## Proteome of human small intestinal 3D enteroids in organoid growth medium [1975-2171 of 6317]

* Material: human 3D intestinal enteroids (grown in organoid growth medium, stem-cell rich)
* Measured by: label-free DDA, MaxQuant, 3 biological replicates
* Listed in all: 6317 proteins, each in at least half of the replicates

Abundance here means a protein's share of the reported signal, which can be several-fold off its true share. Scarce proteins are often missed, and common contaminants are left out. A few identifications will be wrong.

* SART1 U4/U6.U5 tri-snRNP-associated protein 1 [O43290] [51 ppm]
* OSTF1 Osteoclast-stimulating factor 1 [Q92882] [51 ppm]
* CSNK1D Casein kinase I isoform delta [P48730] [51 ppm]
* STXBP1 Syntaxin-binding protein 1 [P61764] [51 ppm]
* CSNK2A2 Casein kinase II subunit alpha' [P19784] [51 ppm]
* FAHD1 Oxaloacetate tautomerase FAHD1, mitochondrial [Q6P587] [51 ppm]
* CDH3 Cadherin-3 [P22223] [51 ppm]
* DOCK5 Dedicator of cytokinesis protein 5 [Q9H7D0] [50 ppm]
* LEMD2 LEM domain-containing protein 2 [Q8NC56] [50 ppm]
* UFD1 Ubiquitin recognition factor in ER-associated degradation protein 1 [Q92890] [50 ppm]
* WASHC4 WASH complex subunit 4 [Q2M389] [50 ppm]
* SDCBP Syntenin-1 [O00560] [50 ppm]
* NIT1 Deaminated glutathione amidase [Q86X76] [50 ppm]
* PTPN1 Tyrosine-protein phosphatase non-receptor type 1 [P18031] [50 ppm]
* SNRPC U1 small nuclear ribonucleoprotein C [P09234] [50 ppm]
* XPOT Exportin-T [O43592] [50 ppm]
* ENOPH1 Enolase-phosphatase E1 [Q9UHY7] [50 ppm]
* GLRX Glutaredoxin-1 [P35754] [50 ppm]
* GIGYF2 GRB10-interacting GYF protein 2 [Q6Y7W6] [50 ppm]
* OXA1L Mitochondrial inner membrane protein OXA1L [Q15070] [50 ppm]
* FLOT1 Flotillin-1 [O75955] [50 ppm]
* RO60 RNA-binding protein RO60 [P10155] [50 ppm]
* HLA-C HLA class I histocompatibility antigen, C alpha chain [P10321] [50 ppm]
* PIK3C2A Phosphatidylinositol 4-phosphate 3-kinase C2 domain-containing subunit alpha [O00443] [50 ppm]
* MYO7B Unconventional myosin-VIIb [Q6PIF6] [50 ppm]
* PPP6R3 Serine/threonine-protein phosphatase 6 regulatory subunit 3 [Q5H9R7] [50 ppm]
* DENND4C DENN domain-containing protein 4C [Q5VZ89] [50 ppm]
* RAB3GAP2 Rab3 GTPase-activating protein non-catalytic subunit [Q9H2M9] [50 ppm]
* OCIAD2 OCIA domain-containing protein 2 [Q56VL3] [50 ppm]
* GPRC5A Retinoic acid-induced protein 3 [Q8NFJ5] [49 ppm]
* PFDN2 Prefoldin subunit 2 [Q9UHV9] [49 ppm]
* SNRPG/SNRPGP15 Small nuclear ribonucleoprotein G [P62308] [49 ppm]
* VPS28 Vacuolar protein sorting-associated protein 28 homolog [Q9UK41] [49 ppm]
* ALAD Delta-aminolevulinic acid dehydratase [P13716] [49 ppm]
* ADSS2 Adenylosuccinate synthetase isozyme 2 [P30520] [49 ppm]
* MTPN Myotrophin [P58546] [49 ppm]
* DDX27 Probable ATP-dependent RNA helicase DDX27 [Q96GQ7] [49 ppm]
* DBT Lipoamide acyltransferase component of branched-chain alpha-keto acid dehydrogenase complex, mitochondrial [P11182] [49 ppm]
* CD99 CD99 antigen [P14209] [49 ppm]
* ABHD12 Lysophosphatidylserine lipase ABHD12 [Q8N2K0] [49 ppm]
* SF3B6 Splicing factor 3B subunit 6 [Q9Y3B4] [49 ppm]
* HNRNPLL Heterogeneous nuclear ribonucleoprotein L-like [Q8WVV9] [49 ppm]
* RBM47 RNA-binding protein 47 [A0AV96] [49 ppm]
* ISYNA1 Inositol-3-phosphate synthase 1 [Q9NPH2] [49 ppm]
* ANK3 Ankyrin-3 [Q12955] [49 ppm]
* DHX29 ATP-dependent RNA helicase DHX29 [Q7Z478] [49 ppm]
* TOMM34 Mitochondrial import receptor subunit TOM34 [Q15785] [49 ppm]
* SEPTIN8 Septin-8 [Q92599] [48 ppm]
* NUP62 Nuclear pore glycoprotein p62 [P37198] [48 ppm]
* PRPF31 U4/U6 small nuclear ribonucleoprotein Prp31 [Q8WWY3] [48 ppm]
* WDR77 Methylosome protein WDR77 [Q9BQA1] [48 ppm]
* NOC2L Nucleolar complex protein 2 homolog [Q9Y3T9] [48 ppm]
* ARPC5L Actin-related protein 2/3 complex subunit 5-like protein [Q9BPX5] [48 ppm]
* ARMT1 Damage-control phosphatase ARMT1 [Q9H993] [48 ppm]
* CARS2 Probable cysteine--tRNA ligase, mitochondrial [Q9HA77] [48 ppm]
* ATP6V1H V-type proton ATPase subunit H [Q9UI12] [48 ppm]
* CHERP Calcium homeostasis endoplasmic reticulum protein [Q8IWX8] [48 ppm]
* PES1 Pescadillo homolog [O00541] [48 ppm]
* SNX5 Sorting nexin-5 [Q9Y5X3] [48 ppm]
* SIN3A Paired amphipathic helix protein Sin3a [Q96ST3] [48 ppm]
* NCAPD2 Condensin complex subunit 1 [Q15021] [48 ppm]
* M6PR Cation-dependent mannose-6-phosphate receptor [P20645] [48 ppm]
* PCCB Propionyl-CoA carboxylase beta chain, mitochondrial [P05166] [48 ppm]
* NAGLU Alpha-N-acetylglucosaminidase [P54802] [48 ppm]
* EFL1 Elongation factor-like GTPase 1 [Q7Z2Z2] [48 ppm]
* TRIM24 Transcription intermediary factor 1-alpha [O15164] [48 ppm]
* SSR3 Translocon-associated protein subunit gamma [Q9UNL2] [48 ppm]
* PLPBP Pyridoxal phosphate homeostasis protein [O94903] [48 ppm]
* POLDIP3 Polymerase delta-interacting protein 3 [Q9BY77] [48 ppm]
* GIPC2 PDZ domain-containing protein GIPC2 [Q8TF65] [48 ppm]
* KPNA3 Importin subunit alpha-4 [O00505] [48 ppm]
* DNAAF5 Dynein axonemal assembly factor 5 [Q86Y56] [47 ppm]
* ERLIN1 Erlin-1 [O75477] [47 ppm]
* NDUFA2 NADH dehydrogenase [ubiquinone] 1 alpha subcomplex subunit 2 [O43678] [47 ppm]
* RAP1GDS1 Rap1 GTPase-GDP dissociation stimulator 1 [P52306] [47 ppm]
* LAMTOR1 Ragulator complex protein LAMTOR1 [Q6IAA8] [47 ppm]
* ATP6V0A1 V-type proton ATPase 116 kDa subunit a 1 [Q93050] [47 ppm]
* UACA Uveal autoantigen with coiled-coil domains and ankyrin repeats [Q9BZF9] [47 ppm]
* CEBPZ CCAAT/enhancer-binding protein zeta [Q03701] [47 ppm]
* RNASET2 Ribonuclease T2 [O00584] [47 ppm]
* RTCA RNA 3'-terminal phosphate cyclase [O00442] [47 ppm]
* CTNNBL1 Beta-catenin-like protein 1 [Q8WYA6] [47 ppm]
* ARF5 ADP-ribosylation factor 5 [P84085] [47 ppm]
* PPP6C Serine/threonine-protein phosphatase 6 catalytic subunit [O00743] [47 ppm]
* AOC1 Diamine oxidase [copper-containing] [P19801] [47 ppm]
* PML Protein PML [P29590] [47 ppm]
* DPP4 Dipeptidyl peptidase 4 [P27487] [47 ppm]
* OSBPL3 Oxysterol-binding protein-related protein 3 [Q9H4L5] [47 ppm]
* MRPL15 Large ribosomal subunit protein uL15m [Q9P015] [47 ppm]
* DNAJC9 DnaJ homolog subfamily C member 9 [Q8WXX5] [47 ppm]
* TBC1D4 TBC1 domain family member 4 [O60343] [47 ppm]
* ADPGK ADP-dependent glucokinase [Q9BRR6] [47 ppm]
* NDUFA7 NADH dehydrogenase [ubiquinone] 1 alpha subcomplex subunit 7 [O95182] [46 ppm]
* SUMO1 Small ubiquitin-related modifier 1 [P63165] [46 ppm]
* SULT1A1 Sulfotransferase 1A1 [P50225] [46 ppm]
* RAB3GAP1 Rab3 GTPase-activating protein catalytic subunit [Q15042] [46 ppm]
* SHPK Sedoheptulokinase [Q9UHJ6] [46 ppm]
* TSG101 Tumor susceptibility gene 101 protein [Q99816] [46 ppm]
* IL1RN Interleukin-1 receptor antagonist protein [P18510] [46 ppm]
* MAN2A1 Alpha-mannosidase 2 [Q16706] [46 ppm]
* MTX1 Metaxin-1 [Q13505] [46 ppm]
* SEPHS1 Selenide, water dikinase 1 [P49903] [46 ppm]
* DHRS1 Dehydrogenase/reductase SDR family member 1 [Q96LJ7] [46 ppm]
* GAR1 H/ACA ribonucleoprotein complex subunit 1 [Q9NY12] [46 ppm]
* PBXIP1 Pre-B-cell leukemia transcription factor-interacting protein 1 [Q96AQ6] [46 ppm]
* ITSN1 Intersectin-1 [Q15811] [46 ppm]
* STAU1 Double-stranded RNA-binding protein Staufen homolog 1 [O95793] [46 ppm]
* LAMB2 Laminin subunit beta-2 [P55268] [46 ppm]
* ABAT 4-aminobutyrate aminotransferase, mitochondrial [P80404] [46 ppm]
* TIMM50 Mitochondrial import inner membrane translocase subunit TIM50 [Q3ZCQ8] [46 ppm]
* JPT2 Jupiter microtubule associated homolog 2 [Q9H910] [46 ppm]
* EIF2B3 Translation initiation factor eIF2B subunit gamma [Q9NR50] [46 ppm]
* CHP1 Calcineurin B homologous protein 1 [Q99653] [46 ppm]
* GORASP2 Golgi reassembly-stacking protein 2 [Q9H8Y8] [46 ppm]
* NDUFS4 NADH dehydrogenase [ubiquinone] iron-sulfur protein 4, mitochondrial [O43181] [46 ppm]
* NDUFB11 NADH dehydrogenase [ubiquinone] 1 beta subcomplex subunit 11, mitochondrial [Q9NX14] [46 ppm]
* DNAJA3 DnaJ homolog subfamily A member 3, mitochondrial [Q96EY1] [46 ppm]
* BPNT2 Golgi-resident adenosine 3',5'-bisphosphate 3'-phosphatase [Q9NX62] [45 ppm]
* ANO10 Anoctamin-10 [Q9NW15] [45 ppm]
* SRSF4 Serine/arginine-rich splicing factor 4 [Q08170] [45 ppm]
* LSM6 U6 snRNA-associated Sm-like protein LSm6 [P62312] [45 ppm]
* BCKDHB 2-oxoisovalerate dehydrogenase subunit beta, mitochondrial [P21953] [45 ppm]
* DNMT1 DNA (cytosine-5)-methyltransferase 1 [P26358] [45 ppm]
* SH3GLB2 Endophilin-B2 [Q9NR46] [45 ppm]
* AP1G2 AP-1 complex subunit gamma-like 2 [O75843] [45 ppm]
* GSTT1 Glutathione S-transferase theta-1 [P30711] [45 ppm]
* KPNA6 Importin subunit alpha-7 [O60684] [45 ppm]
* ACAD10 Acyl-CoA dehydrogenase family member 10 [Q6JQN1] [45 ppm]
* ADI1 Acireductone dioxygenase [Q9BV57] [45 ppm]
* RDH14 Retinol dehydrogenase 14 [Q9HBH5] [45 ppm]
* SLC33A1 Acetyl-coenzyme A transporter 1 [O00400] [45 ppm]
* SNX18 Sorting nexin-18 [Q96RF0] [45 ppm]
* SIGMAR1 Sigma non-opioid intracellular receptor 1 [Q99720] [45 ppm]
* WDR82 WD repeat-containing protein 82 [Q6UXN9] [45 ppm]
* SLTM SAFB-like transcription modulator [Q9NWH9] [45 ppm]
* KLC4 Kinesin light chain 4 [Q9NSK0] [45 ppm]
* ATP6V1C1 V-type proton ATPase subunit C 1 [P21283] [45 ppm]
* STAM Signal transducing adapter molecule 1 [Q92783] [45 ppm]
* PPIH Peptidyl-prolyl cis-trans isomerase H [O43447] [45 ppm]
* FERMT1 Fermitin family homolog 1 [Q9BQL6] [45 ppm]
* MFAP4 Microfibril-associated glycoprotein 4 [P55083] [45 ppm]
* SLC27A1 Long-chain fatty acid transport protein 1 [Q6PCB7] [45 ppm]
* RPL39P5/RPL39 Putative ribosomal protein eL39-like 5 [Q59GN2] [45 ppm]
* GSTZ1 Maleylacetoacetate isomerase [O43708] [44 ppm]
* SUPT5H Transcription elongation factor SPT5 [O00267] [44 ppm]
* PNPLA6 Patatin-like phospholipase domain-containing protein 6 [Q8IY17] [44 ppm]
* TIPRL TIP41-like protein [O75663] [44 ppm]
* GALM Galactose mutarotase [Q96C23] [44 ppm]
* NUBP2 Cytosolic Fe-S cluster assembly factor NUBP2 [Q9Y5Y2] [44 ppm]
* ELOVL1 Very long chain fatty acid elongase 1 [Q9BW60] [44 ppm]
* RAP2B Ras-related protein Rap-2b [P61225] [44 ppm]
* USP10 Ubiquitin carboxyl-terminal hydrolase 10 [Q14694] [44 ppm]
* HERC4 Probable E3 ubiquitin-protein ligase HERC4 [Q5GLZ8] [44 ppm]
* VPS53 Vacuolar protein sorting-associated protein 53 homolog [Q5VIR6] [44 ppm]
* PATL1 Protein PAT1 homolog 1 [Q86TB9] [44 ppm]
* AP2S1 AP-2 complex subunit sigma [P53680] [44 ppm]
* CHDH Choline dehydrogenase, mitochondrial [Q8NE62] [44 ppm]
* UBXN4 UBX domain-containing protein 4 [Q92575] [44 ppm]
* MRPS23 Small ribosomal subunit protein mS23 [Q9Y3D9] [44 ppm]
* MIA3 Transport and Golgi organization protein 1 homolog [Q5JRA6] [44 ppm]
* FNBP1 Formin-binding protein 1 [Q96RU3] [44 ppm]
* PDE12 2',5'-phosphodiesterase 12 [Q6L8Q7] [44 ppm]
* FAH Fumarylacetoacetase [P16930] [44 ppm]
* MRPS30 Large ribosomal subunit protein mL65 [Q9NP92] [44 ppm]
* SNX12 Sorting nexin-12 [Q9UMY4] [44 ppm]
* YAP1 Transcriptional coactivator YAP1 [P46937] [44 ppm]
* CYB5R1 NADH-cytochrome b5 reductase 1 [Q9UHQ9] [44 ppm]
* GEMIN5 Gem-associated protein 5 [Q8TEQ6] [43 ppm]
* RRP1B Ribosomal RNA processing protein 1 homolog B [Q14684] [43 ppm]
* TMEM214 Transmembrane protein 214 [Q6NUQ4] [43 ppm]
* RMDN1 Regulator of microtubule dynamics protein 1 [Q96DB5] [43 ppm]
* LAMP2 Lysosome-associated membrane glycoprotein 2 [P13473] [43 ppm]
* CERS2 Ceramide synthase 2 [Q96G23] [43 ppm]
* DSC2 Desmocollin-2 [Q02487] [43 ppm]
* UBXN1 UBX domain-containing protein 1 [Q04323] [43 ppm]
* SNRPB2 U2 small nuclear ribonucleoprotein B'' [P08579] [43 ppm]
* DDB2 DNA damage-binding protein 2 [Q92466] [43 ppm]
* PPFIBP2 Liprin-beta-2 [Q8ND30] [43 ppm]
* RHOT2 Mitochondrial Rho GTPase 2 [Q8IXI1] [43 ppm]
* UGT1A10/UGT1A8/UGT1A7/… UDP-glucuronosyltransferase 1A10 [Q9HAW8] [43 ppm]
* POLR2B DNA-directed RNA polymerase II subunit RPB2 [P30876] [43 ppm]
* CDK1 Cyclin-dependent kinase 1 [P06493] [43 ppm]
* HEBP2 Heme-binding protein 2 [Q9Y5Z4] [43 ppm]
* NPC1 NPC intracellular cholesterol transporter 1 [O15118] [43 ppm]
* PDK3 [Pyruvate dehydrogenase (acetyl-transferring)] kinase isozyme 3, mitochondrial [Q15120] [43 ppm]
* COG1 Conserved oligomeric Golgi complex subunit 1 [Q8WTW3] [43 ppm]
* PI4KA Phosphatidylinositol 4-kinase alpha [P42356] [43 ppm]
* AP3M1 AP-3 complex subunit mu-1 [Q9Y2T2] [43 ppm]
* ZW10 Centromere/kinetochore protein zw10 homolog [O43264] [43 ppm]
* UBE4A Ubiquitin conjugation factor E4 A [Q14139] [43 ppm]
* UBE3C Ubiquitin-protein ligase E3C [Q15386] [42 ppm]
* RPRD1B Regulation of nuclear pre-mRNA domain-containing protein 1B [Q9NQG5] [42 ppm]
* COQ8A Atypical kinase COQ8A, mitochondrial [Q8NI60] [42 ppm]
* SEMA4B Semaphorin-4B [Q9NPR2] [42 ppm]
* PMVK Phosphomevalonate kinase [Q15126] [42 ppm]
* TIGAR Fructose-2,6-bisphosphatase TIGAR [Q9NQ88] [42 ppm]
* ATP6V1G1 V-type proton ATPase subunit G 1 [O75348] [42 ppm]